Signal-induced proliferation-associated 1-like protein 2 (SIPA1L2), Homo sapiens

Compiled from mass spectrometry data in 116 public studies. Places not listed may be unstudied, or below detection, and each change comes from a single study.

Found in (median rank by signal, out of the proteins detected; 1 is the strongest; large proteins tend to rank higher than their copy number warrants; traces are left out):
  urinary bladder	#730 of 4600 (1 study)
  U-87 MG cells	#1600 of 7400 (1 study)
  D283 Med cells	#1900 of 9600 (1 study)
  GAMG cells	#1700 of 7400 (1 study)
  occipital cortex	#1600 of 3800 (1 study)
  GSC456 glioblastoma stem cells	#2200 of 7000 (1 study)
  iPSC-derived neural cells	#2400 of 8300 (1 study)
  temporal lobe	#1700 of 3800 (1 study)
  blastocyst	#2100 of 5800 (1 study)
  heart	#1500 of 2800 (1 study)
  prefrontal cortex	#2900 of 8500 (1 study)
  iPSC-derived cortical neurons	#2400 of 4600 (1 study)
  iPSC-derived neurons	#3000 of 6900 (5 studies, 2500 to 4000)
  induced neurons	#3100 of 7600 (3 studies, 2800 to 4200)
  HaCaT cells	#3400 of 8400 (1 study)
  pluripotent stem cell-derived neurons	#2400 of 4100 (1 study)
  MAST109 cells	#3700 of 8700 (1 study)
  diffuse intrinsic pontine glioma cells	#2500 of 4100 (1 study)
  MD55A3 cells	#3600 of 7700 (1 study)
  iPSC-derived astrocytes (Homo sapiens with JC polyomavirus)	#3600 of 7600 (1 study)
  iPSC-derived neuronal cells	#3600 of 7600 (1 study)
  head and neck squamous cell carcinoma tumor	#4100 of 9200 (1 study)
  SK-N-BE(2) cells	#3300 of 6000 (1 study)
  Jurkat cells	#3800 of 7600 (2 studies, 3300 to 4300)
  lentoid bodies	#4000 of 8700 (1 study)
  iPSC-derived dopaminergic neurons	#4100 of 8800 (1 study)
  SH-SY5Y cells	#4200 of 8100 (4 studies, 1800 to 5400)
  interventricular septum	#3400 of 5400 (1 study)
  Ramos cells	#3900 of 6600 (1 study)
  iPSC-derived cardiomyocytes	#3800 of 6000 (5 studies, 2200 to 5300)
  NCI-H660 cells	#4800 of 9500 (1 study)
  iPSC-derived cardiac cells	#4200 of 6800 (1 study)
  HEK293 cells	#4500 of 7800 (10 studies, middle half 3200 to 5500)
  Flp-In T-REx 293 cells	#4700 of 8300 (1 study)
  cardiac organoids	#4200 of 6600 (1 study)
  HepG2 cells	#4600 of 7800 (1 study)
  HEK293T cells	#4500 of 7400 (4 studies, 4300 to 4900)
  microglia	#4400 of 7200 (1 study)
  Mast97 cells	#5100 of 8700 (1 study)
  iPSC-derived retinal pigment epithelium	#4800 of 7600 (1 study)
  HAP1 cells	#4700 of 7100 (1 study)
  TT cells	#5000 of 8100 (1 study)
  K029A cells	#4600 of 6600 (1 study)
  embryoid bodies	#5600 of 9500 (1 study)
  neural stem cells	#5300 of 8400 (2 studies, 4000 to 6500)
  KCNR cells	#5400 of 8700 (1 study)
  Huh7 cells	#5900 of 10000 (2 studies, 5300 to 6500)
  induced pluripotent stem cells	#5700 of 9600 (1 study)
  articular chondrocytes	#5000 of 7200 (1 study)
  embryonic stem cells	#5600 of 9300 (2 studies, 5100 to 6200)
  medulloblastoma	#5200 of 7700 (2 studies, 4600 to 5700)
  WM239A cells	#5000 of 7200 (1 study)
  renal proximal tubular epithelial cells	#5100 of 7500 (1 study)
  SK-MEL-28 cells	#6200 of 11000 (1 study)
  trophectoderm-like cells	#5600 of 8600 (1 study)
  LS180 cells	#6300 of 11000 (1 study)
  Merkel cell carcinoma xenograft tumor (Homo sapiens with Mus musculus)	#6200 of 11000 (1 study)
  renal proximal tubular epithelial cells (Homo sapiens with BK polyomavirus)	#5200 of 7500 (1 study)
  COR-L24 cells	#5800 of 8500 (1 study)
  medulloblastoma tumor	#5700 of 8300 (1 study)
  iPSC-derived macrophages	#6100 of 9100 (1 study)
  HCT116 cells	#6800 of 11000 (1 study)
  kidney tubular epithelial cells	#6400 of 9200 (1 study)
  MDA-MB-468 cells	#7300 of 11000 (1 study)

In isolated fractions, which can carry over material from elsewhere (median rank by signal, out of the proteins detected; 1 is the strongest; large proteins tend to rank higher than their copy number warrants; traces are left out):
  angular gyrus, sarkosyl-insoluble fraction	#1400 of 7500 (1 study)

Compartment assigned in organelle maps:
  centrosome	HEK293 cells
  cytosol, including cytoskeleton	HCC827 cells
  mitochondrial matrix	U251 cells
  actin cytoskeleton	HEK293 cells

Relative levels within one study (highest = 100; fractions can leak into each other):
  central nervous system cancer cell lines 100, autonomic ganglia cancer cell lines 70, stomach cancer cell lines 44, skin cancer cell lines 42, down to pleura cancer cell lines 13
  MDA-MB-157 cells 100, SUM149PT cells 50, BT-20 cells 46, HCC1143 cells 45, down to CAL-51 cells 27
  HCC1599 cells 100, HCC2157 cells 81, MDA-MB-453 cells 72, SUM185PE cells 58, down to MDA-MB-231 cells 38
  Jurkat cells 100, PF-382 cells 70, Kasumi-10 cells 57, TANOUE cells 51, down to KOPN-8 cells 8

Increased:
  22Rv1 prostate cancer cells vs benign RWPE-1 cells, both in MEM, in human 22Rv1 prostate cancer cells vs human RWPE-1 benign prostate epithelial cells: 2.1× (n=3)
  embryoid bodies vs iPSCs, in embryoid bodies differentiated from human hi12 iPSCs vs human hi12 induced pluripotent stem cells: 2.8× (n=3)
  MG132 (from 2 h after infection) vs no MG132, in vaccinia virus infection at 12 h, in human HFFF-TERT fibroblasts: 1.4× (n=3)
  serum starvation (0.01% FBS, 1 day) vs complete medium, in proliferative early-passage human IMR90 lung fibroblasts: 2.3× (n=3)
  induced hepatocytes vs iPSCs, both control, in induced hepatocytes differentiated from human iPSCs in culture vs human induced pluripotent stem cells: quantified only in iHep control (n=5)
  Ngn2-induced neurons (18 days) vs hiPSCs, in human hiPSC-derived Ngn2-induced neurons vs human hiPSCs: 11× (n=2)
  day 1 vs day 0 of neuronal differentiation, in H9 human embryonic stem cells differentiating into induced neurons by NGN2 induction: 2.8× (n=2)
  day 2 vs day 0 of neuronal differentiation, in H9 human embryonic stem cells differentiating into induced neurons by NGN2 induction: 4.5× (n=2)
  day 4 vs day 0 of neuronal differentiation, in H9 human embryonic stem cells differentiating into induced neurons by NGN2 induction: 6× (n=2)
  day 6 vs day 0 of neuronal differentiation, in H9 human embryonic stem cells differentiating into induced neurons by NGN2 induction: 7× (n=2); this study has 3 more such comparisons
  day 7 of neuronal induction vs undifferentiated iPSCs, in human iPSC-derived cells carrying doxycycline-inducible NGN2, cultured feeder-free: 18× (n=3)
  day 14 of neuronal induction vs undifferentiated iPSCs, in human iPSC-derived cells carrying doxycycline-inducible NGN2, cultured feeder-free: 16× (n=3)
  day 60 vs day 5 of maturation, wild type, in human iPSC-derived cardiomyocytes: 3.6× (n=3)
  day 60 vs day 5 of maturation, cTnC D65A mutant, in human iPSC-derived cardiomyocytes: 7.3× (n=3)
  iPSC-derived endothelial cells (day 21) vs undifferentiated iPSCs, in human iPSC-derived endothelial cells vs human induced pluripotent stem cells: 2.2× (n=3)
  passage 0 vs day 17 of differentiation, in human induced pluripotent stem cells differentiated into keratinocytes in culture: 1.8× (n=5)
  day 3 of neuronal differentiation vs undifferentiated iPSCs, in human KOLF2.1J iPSCs differentiated into neurons in culture: 5.2× (n=5)
  day 7 of neuronal differentiation vs undifferentiated iPSCs, in human KOLF2.1J iPSCs differentiated into neurons in culture: 8.1× (n=5)
  day 10 of neuronal differentiation vs undifferentiated iPSCs, in human KOLF2.1J iPSCs differentiated into neurons in culture: 7.3× (n=5)
  day 14 of neuronal differentiation vs undifferentiated iPSCs, in human KOLF2.1J iPSCs differentiated into neurons in culture: 5.7× (n=5); this study has 2 more such comparisons
  day 5 vs day 0 of doxycycline-induced NGN3 differentiation, in human NGN3-inducible iPSC-derived neurons (NGN3m line) differentiated in culture: quantified only in Day 5 (n=3)
  day 5 vs day 3 of doxycycline-induced NGN3 differentiation, in human NGN3-inducible iPSC-derived neurons (NGN3m line) differentiated in culture: 3× (n=3)
  day 4 of differentiation vs day 0 iPSCs, in human Ff-I01 iPSCs differentiated into hepatocyte-like cells in 2D culture: 1.8× (n=2)
  day 7 of differentiation vs day 0 iPSCs, in human Ff-I01 iPSCs differentiated into hepatocyte-like cells in 2D culture: 1.6× (n=3)
  day 9 of differentiation vs day 0 iPSCs, in human Ff-I01 iPSCs differentiated into hepatocyte-like cells in 2D culture: 3.4× (n=3)
  day 11 of differentiation vs day 0 iPSCs, in human Ff-I01 iPSCs differentiated into hepatocyte-like cells in 2D culture: 4.9× (n=3); this study has 3 more such comparisons
  10 nM R1881 vs ethanol vehicle, in human LNCaP cells grown in charcoal-stripped serum medium: 3.6× (n=3)
  compound T (48 h) vs DMSO, in human LNCaP cells: 1.6× (n=3)
  day 15 of differentiation vs day 0, wild type, in human LUHMES cells differentiated towards neurons in culture: quantified only in WT day 15 (n=3)
  long-term estrogen deprivation vs parental regular medium, in human MCF7 breast cancer cells: 4.6× (n=3)
  cisplatin-resistant vs cisplatin-sensitive, in human MDA-MB-231 triple-negative breast cancer cells: quantified only in cisplatin resistant (n=3)
  ALKAL2 (24 h) vs untreated, in human NB1 neuroblastoma cells: 1.8× (n=2)
  PC3 prostate cancer cells vs benign RWPE-1 cells, both in MEM, in human PC3 prostate cancer cells vs human RWPE-1 benign prostate epithelial cells: 2.5× (n=3)
  differentiated vs undifferentiated, wild type, in human SH-SY5Y neuroblastoma cells: 4.5× (n=3)
  retinoic acid in 10% FBS for 6 days vs undifferentiated, in human SH-SY5Y neuroblastoma cells: 2.1× (n=3)
  retinoic acid in 3% FBS for 6 days vs undifferentiated, in human SH-SY5Y neuroblastoma cells: 3× (n=3)

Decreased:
  heat shock vs control, in crude chromatin fraction of human HEK293 cells: 1.6× (n=3)
  heat shock followed by recovery vs control, in crude chromatin fraction of human HEK293 cells: 1.6× (n=3)
  MG132 vs DMSO in cysteine-free medium, in human HEK293T cells: 2.1× (n=4)
  vaccinia virus 12 h vs 18 h mock, in human HFFF-TERT fibroblasts: 1.8× (n=3)
  vaccinia virus 18 h vs 18 h mock, in human HFFF-TERT fibroblasts: 2.3× (n=3)
  iPSC 201B7 vs parental dermal fibroblasts, in human induced pluripotent stem cells 201B7 vs human dermal fibroblasts HDF1388 in culture: 2.6× (n=3)
  chronic BRAF-inhibitor resistant vs parental, both DMSO-treated, in human K029A melanoma cells: 4.1× (n=3)
  STARD7 shRNA knockdown vs control shRNA, in human MCF7 breast cancer cells: 1.7× (n=3)
  tamoxifen-resistant (TAMR) cells with 4-hydroxytamoxifen vs parental cells in normal medium, in human MCF7 breast cancer cells: quantified only in parental (n=3)
  ALKAL2 with lorlatinib vs ALKAL2 alone, 24 h, in human NB1 neuroblastoma cells: 1.9× (n=2)
  day 120 vs day 40 in hSYN1::dTomato+ neurons, in hSYN1::dTomato-positive cells FACS-sorted from telencephalic organoids grown from human H9 dual reporter stem cells: 2.3× (n=3)
  MVA infection (12 h) vs mock-infected (12 h), in PMA-differentiated human THP-1 macrophages: 1.5× (n=2)
  MVA infection with cytosine arabinoside (12 h) vs mock-infected (12 h), in PMA-differentiated human THP-1 macrophages: 1.9× (n=2)
  temozolomide for 21 days vs untreated, in human U251 glioblastoma cells under continuous temozolomide treatment: 1.8× (n=5)

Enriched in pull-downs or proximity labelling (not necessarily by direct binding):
  EZH2 pull-down vs IgG control, in anti-EZH2 pull-downs from human DIPG007 diffuse midline glioma cells vs anti-IgG control pull-downs from human DIPG007 diffuse midline glioma cells: 17× (n=3)
  SH-SZT2 pull-down (starved) vs SH-GFP pull-down, in anti-Strep pull-downs from human HEK293 Flp-In T-REx cells inducibly expressing SH-tagged bait: 26× (n=6)
  GFP-NRBP1 pull-down vs wild-type cells (no GFP), untreated, in anti-GFP pull-downs from human HEK293 cells: 2.3× (n=5, technical repeats)
  GFP-NRBP1 pull-down vs wild-type cells (no GFP), both treated with 0.5 M sorbitol for 30 min, in anti-GFP pull-downs from human HEK293 cells: 2× (n=5, technical repeats)
  TRMT112-BirA* pull-down vs BirA* alone, in BioID streptavidin pull-downs from human HEK293T cells: quantified only in TRMT112 WT (n=5)
  CDK5RAP2 pull-down vs no-antibody control, DMSO-treated, in centrosome-bait immunoprecipitates from iPSC-derived human neural stem cells (day 15): quantified only in CDK5RAP2 DMSO (n=4)

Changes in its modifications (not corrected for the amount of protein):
  S1244 phosphorylation (Q9P2F8): 10% serum (10 min) vs untreated, in human DLD-1 cells: 16× higher (n=4)
  S1244 phosphorylation (Q9P2F8): long-term estrogen-deprived (LTED) vs parental, both serum-starved and unstimulated, in human MCF7 breast cancer cells: 2.8× higher (n=3)
  S1286 phosphorylation (Q9P2F8): 10% serum (10 min) vs untreated, in human ML-1 cells: 2.6× lower (n=4)
  S1461 phosphorylation (Q9P2F8): 10% serum (10 min) vs untreated, in human BT-474 cells: 2.4× higher (n=4)
  S1461 phosphorylation (Q9P2F8): 10% serum (10 min) vs untreated, in human DLD-1 cells: 2.5× higher (n=4)
  S1461 phosphorylation (Q9P2F8): 10% serum (10 min) vs untreated, in human HaCaT cells: 3.9× higher (n=4)
  S1461 phosphorylation (Q9P2F8): 10% serum (10 min) vs untreated, in human ML-1 cells: 1.9× higher (n=4)
  S1461 phosphorylation (Q9P2F8): 8 days vs 0 min of differentiation, in human pluripotent stem cells differentiating into cerebral organoids: 1.5× higher (n=4)
  S1461 phosphorylation (Q9P2F8): trametinib (1 µM, 2 h) vs DMSO, in human WM239a melanoma cells stably expressing BRAF V600E: 3.5× lower (n=4)
  S1472 phosphorylation (Q9P2F8): 10% serum (10 min) vs untreated, in human ML-1 cells: 3.5× higher (n=4)
  S1478 phosphorylation (Q9P2F8): 4 days vs 0 min of differentiation, in human pluripotent stem cells differentiating into cerebral organoids: 1.6× higher (n=4)
  S1478 phosphorylation (Q9P2F8): 8 days vs 0 min of differentiation, in human pluripotent stem cells differentiating into cerebral organoids: 2× higher (n=4)
  S148 phosphorylation (Q9P2F8): long-term estrogen-deprived (LTED) vs parental, both serum-starved and unstimulated, in human MCF7 breast cancer cells: 8.8× higher (n=3)
  S1488 phosphorylation (Q9P2F8): long-term estrogen-deprived (LTED) vs parental, both serum-starved and unstimulated, in human MCF7 breast cancer cells: 5.2× higher (n=3)
  S1488 phosphorylation (Q9P2F8): 10 µM ALGERNON (72 h) vs untreated, in human U251 glioblastoma cells: 1.9× lower (n=4)
  S1549 phosphorylation (Q9P2F8): activation for 6 h vs unstimulated, in human Jurkat T cells: 2× lower (n=3)
  S1549 phosphorylation (Q9P2F8): activation for 18 h vs unstimulated, in human Jurkat T cells: 2× lower (n=3)
  S162 phosphorylation (Q9P2F8): CT45 siRNA vs control siRNA, untreated, in human 59M ovarian cancer cells: 3× lower (n=4)
  S162 phosphorylation (Q9P2F8): long-term estrogen-deprived (LTED) vs parental, both serum-starved and unstimulated, in human MCF7 breast cancer cells: 3.4× higher (n=3)
  S162 phosphorylation (Q9P2F8): 10 µM ALGERNON (72 h) vs untreated, in human U251 glioblastoma cells: 2.5× lower (n=4)
  S1650 phosphorylation (Q9P2F8): 10% serum (10 min) vs untreated, in human ML-1 cells: 2.3× lower (n=4)
  S1650 and/or S1652 phosphorylation (Q9P2F8): 30 min anti-IgM stimulation vs unstimulated, both with DMSO solvent, in human BL-2 Burkitt lymphoma cells: 2× higher (n=2)
  S1652 phosphorylation (Q9P2F8): CT45 siRNA vs control siRNA, untreated, in human 59M ovarian cancer cells: 1.8× lower (n=4)
  S1652 phosphorylation (Q9P2F8): 10% serum (10 min) vs untreated, in human ML-1 cells: 2.3× lower (n=4)
  S1652 phosphorylation (Q9P2F8): vvDD-IL2 vaccinia virus infection vs mock, in human PANC-1 pancreatic carcinoma cells: 1.5× lower (n=4)
  S1652 phosphorylation (Q9P2F8): 8 days vs 0 min of differentiation, in human pluripotent stem cells differentiating into cerebral organoids: 2.2× higher (n=4)
  S194 phosphorylation (Q9P2F8): activation for 6 h vs unstimulated, in human Jurkat T cells: 2× lower (n=3)
  S194 phosphorylation (Q9P2F8): 10 µM ALGERNON (72 h) vs untreated, in human U251 glioblastoma cells: 2.2× lower (n=4)
  S284 phosphorylation (Q9P2F8): 10% serum (10 min) vs untreated, in human ML-1 cells: 18× higher (n=4)
  S284 phosphorylation (Q9P2F8): trametinib (1 µM, 2 h) vs DMSO, in human WM239a melanoma cells stably expressing BRAF V600E: 11× lower (n=4)
  S379 phosphorylation (Q9P2F8): 10 µM ALGERNON (72 h) vs untreated, in human U251 glioblastoma cells: 2.6× lower (n=4)
  S383 phosphorylation (Q9P2F8): 10 µM ALGERNON (72 h) vs untreated, in human U251 glioblastoma cells: 2.3× lower (n=4)
  T1071 phosphorylation (Q9P2F8): 10% serum (10 min) vs untreated, in human HaCaT cells: 5.7× lower (n=4)
  T195 phosphorylation (Q9P2F8): 4 days vs 0 min of differentiation, in human pluripotent stem cells differentiating into cerebral organoids: 2× higher (n=4)
  T195 phosphorylation (Q9P2F8): 8 days vs 0 min of differentiation, in human pluripotent stem cells differentiating into cerebral organoids: 2.1× higher (n=4)
  Y1525 phosphorylation (Q9P2F8): 10% serum (10 min) vs untreated, in human ML-1 cells: 3.6× higher (n=4)